Title: Rattus norvegicus Gmds, GDP-mannose 4,6 dehydratase [Q3MHS7]

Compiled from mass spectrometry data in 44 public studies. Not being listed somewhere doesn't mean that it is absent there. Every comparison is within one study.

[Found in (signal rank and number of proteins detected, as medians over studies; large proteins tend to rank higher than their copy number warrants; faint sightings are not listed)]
  colon | rank 250 of 1800 (1 study)
  INS-1E cells | rank 730 of 6300 (2 studies, 620 to 840)
  spinal cord | rank 930 of 6700 (2 studies, 790 to 1100)
  oligodendrocyte precursor cells | rank 870 of 3400 (1 study)
  cultured neuronal cells | rank 1300 of 6300 (1 study)
  prostate | rank 1100 of 3900 (1 study)
  neurointermediate lobe of pituitary | rank 1600 of 7400 (2 studies)
  submandibular gland | rank 1400 of 4700 (1 study)
  INS-1 cells | rank 1400 of 5000 (1 study)
  right atrium | rank 1600 of 5700 (1 study)
  trigeminal ganglion | rank 1500 of 4800 (1 study)
  PC12 cells | rank 1400 of 3700 (2 studies, 1200 to 1500)
  left atrium | rank 1700 of 5600 (1 study)
  frontal cortex | rank 1700 of 5800 (2 studies, 1300 to 2100)
  glomerulus | rank 1900 of 6200 (1 study)
  thymus | rank 1600 of 3800 (1 study)
  hippocampus | rank 1800 of 4800 (7 studies, 800 to 3100)
  RCS cells | rank 1500 of 3400 (1 study)
  medial amygdala | rank 1800 of 4500 (1 study)
  spermatocytes | rank 1900 of 4300 (1 study)
  NR8383 cells | rank 2300 of 6000 (1 study)
  medial prefrontal cortex | rank 2000 of 4500 (1 study)
  right ventricle | rank 2200 of 5300 (1 study)
  lung | rank 2700 of 7600 (2 studies, 2500 to 2800)
  brain | rank 2300 of 5700 (2 studies, 2000 to 2600)
  cortical neurons | rank 2200 of 4700 (1 study)
  spermatids | rank 2100 of 4200 (1 study)
  cardiomyocytes | rank 2500 of 5500 (1 study)
  left ventricle | rank 2600 of 5400 (1 study)
  bone marrow mesenchymal stromal cells | rank 3100 of 7300 (1 study)
  nucleus accumbens | rank 2800 of 5900 (2 studies, 2000 to 3500)
  Sertoli cells | rank 2500 of 4400 (1 study)
  testis | rank 2900 of 5600 (1 study)
  kidney | rank 3400 of 7300 (3 studies, 2600 to 3600)
  primitive heart tube | rank 3500 of 7100 (1 study)
  heart primordium | rank 3500 of 7200 (1 study)
  kidney tubules | rank 3300 of 5900 (1 study)
  heart | rank 3900 of 6700 (1 study)

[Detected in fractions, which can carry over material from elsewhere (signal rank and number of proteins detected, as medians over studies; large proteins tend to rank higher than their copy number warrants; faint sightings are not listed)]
  INS-1E cells, cytoplasm | rank 240 of 6800 (1 study)
  frontal cortex, synaptosomes | rank 1700 of 6700 (1 study)

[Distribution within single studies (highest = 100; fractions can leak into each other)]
  fractions of INS-1E cells: cytoplasm 100, whole 29, membranes 1, nucleus 1

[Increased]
  neonatal rat ventricular myocytes in culture | Tbx18 transduction vs GFP transduction | 1.4x (n=5)

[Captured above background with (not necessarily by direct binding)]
  anti-AKAP2 immunoprecipitations from primary rat cardiac fibroblasts | AKAP2 immunoprecipitation vs control IgG | quantified only in AKAP2 IP (n=3)

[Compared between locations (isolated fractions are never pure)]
  Rattus norvegicus INS-1E cells | cytoplasm vs total lysate | 2.7x higher (n=3)
  Rattus norvegicus INS-1E cells | membrane fraction vs total lysate | 28x lower (n=3)
  Rattus norvegicus INS-1E cells | nucleus vs total lysate | 33x lower (n=3)
  Rattus norvegicus | tubules vs glomeruli, after ex vivo perifusion | 4.3x lower (n=3)
  heart tissue of rats | left atrium vs left ventricle | 2.4x higher (n=3)